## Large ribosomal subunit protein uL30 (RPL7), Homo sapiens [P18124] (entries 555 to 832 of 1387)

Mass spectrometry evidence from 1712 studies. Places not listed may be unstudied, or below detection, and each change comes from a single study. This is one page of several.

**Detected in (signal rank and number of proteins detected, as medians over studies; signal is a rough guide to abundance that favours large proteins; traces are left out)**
skull bone marrow — rank 270 of 4300 (1 study)
bile duct — rank 220 of 2800 (2 studies, 180 to 250)
RD cells (Homo sapiens with Enterovirus A71) — rank 210 of 2600 (1 study)
dental pulp stem cells — rank 270 of 4400 (1 study)
A549 cells (Homo sapiens with Simian adenovirus Y25 with Severe acute respiratory syndrome coronavirus 2) — rank 330 of 6400 (1 study)
head and neck squamous cell carcinoma tumor — rank 400 of 9200 (1 study)
HK-2 cells — rank 280 of 4600 (2 studies, 180 to 380)
teratoma — rank 240 of 3400 (1 study)
peripheral blood mononuclear cells — rank 320 of 5900 (5 studies, 110 to 1000)
monocytes — rank 230 of 2900 (4 studies, 180 to 330)
menstrual blood-derived mesenchymal stem cells — rank 150 of 1300 (1 study)
ALL-SIL cells — rank 240 of 3300 (1 study)
THP-1 macrophages (Homo sapiens with Vaccinia virus) — rank 360 of 7200 (1 study)
CD8+ T cells — rank 210 of 2400 (4 studies, 97 to 300)
iPSC-derived microglia — rank 300 of 4800 (4 studies, 250 to 570)
WI-38 cells — rank 220 of 2500 (1 study)
epidermal keratinocytes — rank 230 of 2900 (3 studies, 190 to 310)
differentiated neural progenitor cells — rank 330 of 5900 (1 study)
MRC-5 cells (Homo sapiens with Simian adenovirus Y25 with Severe acute respiratory syndrome coronavirus 2) — rank 330 of 5900 (1 study)
RMG-1 cells — rank 220 of 2500 (1 study)
JJN-3 cells — rank 400 of 8400 (1 study)
RC-K8 cells — rank 380 of 7800 (1 study)
NCI-H838 cells — rank 240 of 3100 (1 study)
monocyte-derived dendritic cells — rank 200 of 2100 (1 study)
Huh7 cells (Homo sapiens with Poliovirus) — rank 180 of 1800 (1 study)
proximal tubular epithelial cells — rank 350 of 6400 (1 study)
ReN-derived astrocytes — rank 210 of 2300 (1 study)
iPS cells — rank 260 of 3400 (5 studies, 67 to 320)
WPMY-1 cells — rank 240 of 3100 (1 study)
pancreatic tumor — rank 320 of 5100 (4 studies, 250 to 600)
coronary artery smooth muscle cells — rank 270 of 3600 (2 studies, 260 to 280)
trophoblast stem cells — rank 320 of 5200 (2 studies, 160 to 490)
thymus — rank 250 of 3100 (1 study)
amnion — rank 210 of 2100 (1 study)
urothelial tumor cells — rank 270 of 3700 (1 study)
MKN cells — rank 210 of 2200 (1 study)
HepaRG cells — rank 210 of 2200 (3 studies, 160 to 280)
keratinocytes — rank 290 of 4100 (6 studies, 120 to 870)
DKFZ-BT66 cells — rank 340 of 5700 (1 study)
distal colon — rank 180 of 1600 (1 study)
endometrium — rank 290 of 4000 (1 study)
ARPE-19 cells — rank 370 of 6600 (2 studies, 150 to 590)
colon — rank 240 of 2700 (11 studies, middle half 170 to 370)
epithelium overlying fibroblastic foci — rank 230 of 2500 (1 study)
lung airway cells — rank 180 of 1500 (1 study)
BT40 cells — rank 320 of 4600 (1 study)
HEK293T cells (Homo sapiens with Severe acute respiratory syndrome coronavirus 2) — rank 340 of 5200 (1 study)
HFFF2 cells — rank 380 of 6700 (1 study)
primary hepatocytes — rank 330 of 4900 (3 studies, 320 to 430)
OKF6/TERT1 cells — rank 300 of 4100 (1 study)
pancreatic β-like cell spheroids — rank 230 of 2400 (1 study)
anterior lens capsule — rank 350 of 5500 (1 study)
WM989-A6-G3 cells — rank 80 of 280 (1 study)
intracellular in epithelial cells (Pseudomonas aeruginosa with Homo sapiens) — rank 310 of 4200 (1 study)
ileum — rank 280 of 3500 (1 study)
endothelial cells — rank 250 of 2700 (2 studies, 81 to 410)
esophagus — rank 250 of 2800 (6 studies, 140 to 370)
prostate tumor xenograft — rank 190 of 1500 (1 study)
A549-hACE2 cells — rank 400 of 6700 (1 study)
proximal colon — rank 190 of 1600 (1 study)
glioblastoma tumor — rank 270 of 3100 (1 study)
UPMM3 cells — rank 280 of 3200 (1 study)
KYSE-270 cells — rank 440 of 8300 (1 study)
intestinal organoid monolayers (Homo sapiens with microbial community) — rank 390 of 6300 (1 study)
monocyte-derived mature dendritic cells (Homo sapiens with Human alphaherpesvirus 2) — rank 310 of 3900 (1 study)
bone marrow — rank 310 of 3800 (2 studies, 88 to 530)
A549-hACE2 cells (Homo sapiens with Severe acute respiratory syndrome coronavirus 2) — rank 410 of 6700 (1 study)
cortical neurons — rank 230 of 2200 (1 study)
cervical squamous cell carcinoma cells — rank 400 of 6300 (1 study)
endometrial organoids — rank 160 of 1100 (1 study)
EA.hy926 cells — rank 450 of 7900 (2 studies, 320 to 580)
kidney organoids — rank 310 of 3800 (2 studies, 300 to 330)
CD8+ T cell clones — rank 270 of 2800 (1 study)
MDA-MB-436 cells — rank 200 of 1600 (1 study)
cardiac organoids — rank 370 of 5200 (2 studies, 310 to 430)
pancreatic tumor stroma — rank 220 of 1900 (1 study)
monocyte-derived mature dendritic cells — rank 320 of 3900 (1 study)
pancreatic stellate cells — rank 260 of 2600 (2 studies, 100 to 420)
monocyte-derived mature dendritic cells (Homo sapiens with Human alphaherpesvirus 1) — rank 320 of 3900 (1 study)
mature monocyte-derived dendritic cells (Homo sapiens with human herpesvirus 2) — rank 320 of 3800 (1 study)
HFFF-TERT fibroblasts (Homo sapiens with human cytomegalovirus) — rank 390 of 5800 (1 study)
cultured adipocytes — rank 400 of 6000 (1 study)
jejunal enterocytes — rank 410 of 6200 (1 study)
UPMM2 cells — rank 280 of 3000 (1 study)
monocyte-derived macrophages — rank 330 of 3900 (10 studies, middle half 270 to 560)
placental villi (Homo sapiens with Zika virus) — rank 300 of 3200 (1 study)
CA1 region of hippocampus — rank 390 of 5300 (1 study)
liver — rank 360 of 4700 (21 studies, middle half 280 to 470)
skin-derived mast cells — rank 340 of 4100 (1 study)
fibroblastic foci — rank 240 of 2000 (2 studies, 140 to 340)
brown adipocytes — rank 300 of 3100 (1 study)
SK-OV-3 cells — rank 310 of 3400 (6 studies, 130 to 970)
stratum corneum — rank 320 of 3500 (1 study)
olfactory bulb — rank 310 of 3300 (1 study)
urothelial cells (Homo sapiens with BK polyomavirus) — rank 470 of 7500 (1 study)
pancreatic duct-like organoids — rank 390 of 5200 (2 studies, 300 to 480)
synovial fibroblasts — rank 420 of 6000 (1 study)
thoracic aorta — rank 450 of 6800 (1 study)
glioblastoma — rank 320 of 3400 (8 studies, middle half 240 to 500)
lymphoblastoid cells — rank 330 of 3600 (2 studies, 280 to 390)
hepatic progenitor cells — rank 320 of 3400 (1 study)
mature monocyte-derived dendritic cells — rank 340 of 3800 (1 study)
coronary artery endothelial cells — rank 350 of 3900 (4 studies, 84 to 960)
LOUCY cells — rank 340 of 3600 (1 study)
urothelial tumoroids — rank 350 of 3800 (1 study)
low-grade serous ovarian cancer cells — rank 330 of 3400 (1 study)
skin mast cells — rank 310 of 2900 (1 study)
Tig120 fibroblasts — rank 330 of 3500 (1 study)
SU.86.86 cells — rank 510 of 7900 (1 study)
WaGa cells (Homo sapiens with Merkel cell polyomavirus) — rank 370 of 4200 (1 study)
perirhinal cortex — rank 400 of 4900 (1 study)
stem cell-derived islets — rank 390 of 4700 (1 study)
placental villi — rank 330 of 3200 (1 study)
T2 cells — rank 390 of 4700 (1 study)
neuroblastoma cells — rank 230 of 1600 (3 studies, 93 to 490)
MDA-MB-435 cells — rank 260 of 2000 (1 study)
PeTa cells — rank 350 of 3700 (1 study)
hepatocyte spheroids — rank 330 of 3200 (3 studies, 160 to 700)
OSU-CLL cells — rank 170 of 840 (1 study)
SW1990 cells — rank 490 of 7000 (1 study)
sonicate fluid — rank 310 of 2700 (1 study)
CHME3 cells — rank 360 of 3800 (1 study)
pleura — rank 440 of 5500 (1 study)
urothelial cells — rank 510 of 7500 (1 study)
articular cartilage — rank 370 of 3800 (2 studies, 280 to 460)
iPSC-derived midbrain dopaminergic neurons — rank 490 of 6800 (2 studies, 310 to 670)
adrenal medulla — rank 290 of 2400 (1 study)
cerebellar cortex — rank 170 of 790 (1 study)
frontal lobe — rank 330 of 3000 (1 study)
air-liquid interface bronchial epithelial cultures (Homo sapiens with Rhinovirus C) — rank 260 of 1900 (1 study)
3D bone model — rank 350 of 3300 (1 study)
medial ganglionic eminence — rank 170 of 760 (1 study)
testicular peritubular cells — rank 310 of 2600 (2 studies, 290 to 330)
hepatocytes — rank 370 of 3500 (7 studies, 180 to 440)
carotid atherosclerotic plaque — rank 340 of 3000 (2 studies, 260 to 420)
high-grade glioma — rank 360 of 3500 (2 studies, 220 to 510)
HFFF-TERT fibroblasts (Homo sapiens with Human betaherpesvirus 5) — rank 520 of 7000 (2 studies, 420 to 620)
lung — rank 350 of 3200 (10 studies, middle half 240 to 500)
NCI-H1568 cells — rank 530 of 7200 (1 study)
lymph node — rank 280 of 2000 (1 study)
NUGC cells — rank 300 of 2200 (1 study)
chorionic villi — rank 220 of 1100 (2 studies, 200 to 230)
HEK293T cells (Homo sapiens with Human immunodeficiency virus 1) — rank 180 of 800 (1 study)
mature monocyte-derived dendritic cells (Homo sapiens with human herpesvirus 1) — rank 400 of 3800 (1 study)
renal proximal tubular epithelial cells — rank 560 of 7500 (1 study)
renal proximal tubular epithelial cells (Homo sapiens with BK polyomavirus) — rank 560 of 7500 (1 study)
BT12 cells — rank 320 of 2400 (1 study)
naive pluripotent stem cells — rank 430 of 4300 (1 study)
small airway — rank 340 of 2600 (1 study)
SiHa cells — rank 250 of 1400 (1 study)
ovary — rank 400 of 3600 (2 studies, 380 to 410)
cerebellar white matter — rank 200 of 890 (1 study)
LN-229 cells — rank 290 of 2000 (2 studies, 240 to 350)
MCF7-TR cells — rank 240 of 1300 (1 study)
terminal ileum — rank 260 of 1500 (1 study)
paraganglioma — rank 390 of 3500 (1 study)
skeletal muscle myotubes — rank 390 of 3400 (2 studies, 230 to 560)
urinary bladder — rank 370 of 3100 (2 studies, 270 to 480)
adrenal gland — rank 530 of 6300 (3 studies, 270 to 2000)
spinal cord — rank 190 of 820 (1 study)
MOLT-4 cells — rank 510 of 5600 (2 studies, 180 to 840)
pancreatic cancer cell lines — rank 400 of 3500 (1 study)
TT cells — rank 620 of 8100 (1 study)
lateral ganglionic eminence — rank 190 of 770 (1 study)
adipose tissue mast cells — rank 380 of 3000 (1 study)
gingival crevicular fluid (Homo sapiens with microbial community) — rank 340 of 2500 (1 study)
NCH82 cells — rank 350 of 2600 (1 study)
HEK293T cells (Homo sapiens with Human immunodeficiency virus 2) — rank 200 of 820 (1 study)
epithelial cells — rank 370 of 2900 (1 study)
striatum — rank 200 of 840 (1 study)
iPSC-derived skeletal muscle cells — rank 240 of 1200 (1 study)
small intestine epithelium — rank 210 of 890 (1 study)
skull — rank 460 of 4200 (2 studies, 410 to 500)
HFE cells — rank 290 of 1700 (1 study)
SW1710 cells — rank 360 of 2500 (1 study)
KARPAS-45 cells — rank 420 of 3400 (1 study)
synovial membrane — rank 600 of 7000 (1 study)
metastatic tumor — rank 330 of 2100 (1 study)
kidney tubules — rank 510 of 5000 (1 study)
trigeminal ganglion — rank 350 of 2300 (1 study)
liver spheroids — rank 450 of 3700 (2 studies, 230 to 670)
dorsal subventricular zone — rank 200 of 770 (1 study)
umbilical cord blood — rank 340 of 2200 (1 study)
skin — rank 330 of 2000 (15 studies, middle half 260 to 390)
intestinal organoids — rank 260 of 1200 (2 studies, 190 to 320)
chronic lymphocytic leukemia cells — rank 470 of 4000 (2 studies, 160 to 780)
tonsil — rank 440 of 3600 (2 studies, 330 to 560)
gastric tumor tissue immune cells — rank 300 of 1600 (1 study)
brain — rank 520 of 4700 (5 studies, 240 to 1200)
amniotic fluid cells — rank 400 of 2700 (1 study)
subplate — rank 220 of 830 (1 study)
gingiva — rank 290 of 1400 (1 study)
duodenum — rank 280 of 1300 (2 studies, 180 to 380)
alveoli — rank 290 of 1400 (1 study)
colon mucosa — rank 480 of 3700 (4 studies, 270 to 580)
ileal surface epithelium — rank 260 of 1100 (1 study)
HFF cells infected with parasites (Toxoplasma gondii with Homo sapiens) — rank 510 of 4000 (1 study)
acute myeloid leukemia cells — rank 530 of 4300 (1 study)
oral squamous cell carcinoma tissue — rank 330 of 1700 (1 study)
entorhinal cortex — rank 560 of 4800 (1 study)
RT-112 cells — rank 410 of 2600 (2 studies, 380 to 440)
iris — rank 430 of 2800 (1 study)
OCI-Ly1 cells — rank 720 of 7900 (1 study)
GSC456 glioblastoma stem cells — rank 680 of 7000 (1 study)
myocardium — rank 440 of 2800 (1 study)
neural stem cell spheroids — rank 420 of 2600 (1 study)
fibroblasts (Homo sapiens with Murine respirovirus) — rank 710 of 7300 (1 study)
mesangial cells — rank 690 of 6800 (1 study)
testis — rank 530 of 3900 (2 studies, 140 to 910)
COR-L24 cells — rank 780 of 8500 (1 study)
iPSC-derived cortical neurons — rank 630 of 5500 (2 studies, 210 to 1000)
subcutaneous adipose tissue — rank 530 of 3900 (3 studies, 410 to 1900)
3D intestinal model (Homo sapiens with Entamoeba histolytica) — rank 300 of 1200 (1 study)
prostate — rank 430 of 2500 (4 studies, 310 to 780)
lung fibroblasts on scaffold — rank 170 of 390 (1 study)
left atrium — rank 630 of 5300 (1 study)
intestine — rank 420 of 2400 (2 studies, 28 to 810)
MSTO-211H spheroids — rank 160 of 360 (1 study)
SNU-475 cells — rank 280 of 1000 (1 study)
thyroid — rank 390 of 1900 (3 studies, 330 to 680)
VM-Cub-1 cells — rank 440 of 2400 (1 study)
hCMEC/D3 cells — rank 660 of 5500 (2 studies, 160 to 1200)
germinal vesicle oocytes — rank 700 of 6000 (1 study)
hippocampus — rank 580 of 4100 (4 studies, 450 to 1100)
glomeruli — rank 310 of 1200 (4 studies, 170 to 410)
breast — rank 430 of 2300 (6 studies, 320 to 640)
1411H cells — rank 420 of 2100 (1 study)
tumor-associated macrophages — rank 630 of 4700 (2 studies, 250 to 1000)
right atrium — rank 680 of 5200 (2 studies, 590 to 760)
heart — rank 490 of 2800 (5 studies, 330 to 650)
BJ fibroblasts — rank 470 of 2500 (1 study)
myospheres — rank 470 of 2500 (1 study)
meibomian gland carcinoma cells — rank 580 of 3800 (1 study)
internal thoracic artery endothelial cells — rank 520 of 3000 (1 study)
visceral adipose tissue — rank 460 of 2400 (2 studies, 430 to 500)
3D intestinal model — rank 320 of 1100 (1 study)
thrombus — rank 470 of 2300 (1 study)
gastric tumor tissue — rank 380 of 1500 (1 study)
glomerulus — rank 400 of 1600 (6 studies, 140 to 620)
IMR-32 cells — rank 570 of 3200 (1 study)
endometrial stromal cells — rank 360 of 1300 (1 study)
left ventricle — rank 720 of 5000 (5 studies, 590 to 1200)
substantia nigra — rank 720 of 4800 (3 studies, 430 to 890)
cartilage — rank 260 of 620 (1 study)
RERF-LC-KJ cells — rank 600 of 3300 (1 study)
temporal cortex — rank 730 of 4800 (2 studies, 600 to 860)
intervertebral disc — rank 390 of 1400 (1 study)
embryoid bodies — rank 900 of 7200 (1 study)
kidney — rank 580 of 3000 (9 studies, middle half 440 to 760)
iPSC-derived retinal pigment epithelium — rank 930 of 7600 (1 study)
arterial media — rank 280 of 670 (1 study)
prostate tumor orthograft (Homo sapiens with Mus musculus) — rank 590 of 3000 (1 study)
2-cell embryo — rank 850 of 6100 (1 study)
brainstem — rank 690 of 4000 (1 study)
tubulointerstitium — rank 390 of 1300 (1 study)
NB1 cells — rank 1000 of 8300 (2 studies, 100 to 1900)
upper respiratory tract swabs (Homo sapiens with Severe acute respiratory syndrome coronavirus 2) — rank 390 of 1200 (1 study)
epidermis of skin equivalent — rank 680 of 3700 (1 study)
hair shaft — rank 230 of 440 (1 study)
midbrain organoids — rank 740 of 4400 (2 studies, 240 to 1200)
circulating osteoprogenitor cells — rank 600 of 2900 (1 study)
SUIT-2.028 cells — rank 470 of 1700 (1 study)
nasal mucosa — rank 710 of 4000 (1 study)
BeWo b30 cells — rank 720 of 4000 (1 study)
meninges — rank 600 of 2800 (2 studies, 240 to 960)
infrarenal aorta — rank 560 of 2300 (1 study)
Patu-T cells — rank 600 of 2800 (1 study)
retina — rank 740 of 4100 (2 studies, 460 to 1000)
kidney cortex — rank 650 of 3100 (3 studies, 33 to 710)
sperm — rank 590 of 2600 (9 studies, middle half 480 to 840)
SGBS preadipocytes — rank 600 of 2600 (1 study)
temporal artery — rank 760 of 4200 (1 study)
left ventricle myocardium — rank 620 of 2800 (1 study)
aortic valve — rank 730 of 3800 (1 study)
bone marrow stromal stem cells — rank 720 of 3700 (1 study)
colon submucosa/wall — rank 660 of 3000 (1 study)
kidney tubulointerstitium — rank 1000 of 6800 (1 study)
cerebral cortex — rank 820 of 4600 (6 studies, 140 to 1300)